## Cardiolipin molecular species in human LS174T colon cancer cells carrying a control shRNA

LS174T colon cancer cells carrying a retrovirally delivered control short-hairpin RNA against EGFP served as the reference line in a study of Mieap, a p53-inducible protein involved in mitochondrial quality control. Cardiolipin is the four-chain phospholipid of the inner mitochondrial membrane. Lipids were extracted and acidic phospholipids were enriched on an anion-exchange column before cardiolipin species were profiled by liquid chromatography–mass spectrometry.

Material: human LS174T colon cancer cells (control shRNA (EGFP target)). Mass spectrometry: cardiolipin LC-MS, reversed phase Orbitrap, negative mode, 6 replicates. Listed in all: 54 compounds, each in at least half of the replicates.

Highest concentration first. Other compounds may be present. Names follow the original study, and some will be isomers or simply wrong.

* CL 18:1_16:1_16:1_18:1
* CL 18:2_14:0_16:1_18:1
* CL 18:2_16:1_16:1_18:1
* CL 18:2_18:1_16:1_18:1
* CL 18:1_16:1_18:1_18:1
* CL 16:1_16:1_16:1_16:1
* CL 18:2_16:1_18:1_18:2
* CL 18:2_16:1_16:1_16:1
* CL 18:2_18:1_18:1_18:1
* CL 18:2_16:1_16:1_18:2
* CL 18:2_18:1_18:1_18:2
* CL 14:0_18:1_16:1_18:1
* CL 14:0_16:1_18:1_16:1
* CL 18:1_16:0_16:1_18:1
* CL 18:1_18:1_18:1_18:1
* CL 18:2_18:1_16:1_20:3
* CL 18:2_16:1_16:1_20:3 | found in 5 of 6
* CL 18:1_16:0_18:1_18:1
* CL 16:1_16:1_16:1_14:0
* CL 18:1_16:0_18:0_16:1 | found in 5 of 6
* CL 18:2_18:1_16:1_20:4
* CL 18:3_18:2_16:1_16:1
* CL 18:1_20:3_18:1_18:2
* CL 18:1_18:1_20:3_18:1
* CL 18:3_16:1_16:1_16:1
* CL 18:3_18:2_16:1_18:1
* CL 14:0_18:1_16:0_18:1
* CL 17:0_18:1_18:1_16:0 | found in 4 of 6
* CL 17:1_18:2_16:1_20:3
* CL 18:2_18:1_20:3_18:2
* CL 18:3_16:1_18:2_14:1
* CL 18:2_14:1_16:1_16:1
* CL 18:3_18:2_16:1_18:2 | found in 4 of 6
* CL 16:1_14:1_16:1_16:1
* CL 18:2_16:1_16:1_20:4 | found in 5 of 6
* CL 17:1_18:1_20:3_18:2
* CL 17:1_16:1_16:1_20:4
* CL 14:0_16:1_18:1_14:0 | found in 5 of 6
* CL 20:2_18:1_18:1_18:1
* CL 16:0_16:1_14:0_18:1
* CL 18:2_20:3_20:3_16:1 | found in 4 of 6
* CL 20:5_18:2_16:1_18:1
* CL 18:2_18:1_16:1_22:6
* CL 20:5_16:1_16:1_16:1 | found in 4 of 6
* CL 17:1_18:1_18:2_20:4 | found in 5 of 6
* CL 20:2_18:2_18:1_20:3 | found in 5 of 6
* CL 20:5_16:1_18:2_16:1 | found in 3 of 6
* CL 18:2_16:1_16:1_22:6 | found in 4 of 6
* CL 20:5_16:1_18:2_15:0 | found in 5 of 6
* CL 18:2_18:1_20:3_20:3 | found in 4 of 6
* CL 20:2_18:1_20:3_18:1 | found in 5 of 6
* CL 17:1_16:1_18:2_20:4 | found in 3 of 6
* CL 16:0_16:0_16:0_18:1 | found in 5 of 6
* CL 17:1_16:1_16:1_22:6 | found in 4 of 6

Cardiolipin here is rich in palmitoleate (16:1) and oleate (18:1). CL 18:1_16:1_16:1_18:1 is the most abundant species, followed by CL 18:2_14:0_16:1_18:1. Tetralinoleoyl cardiolipin is not among the reported species, and the order of acyl chains in each name is an assignment from fragment spectra rather than proof of position.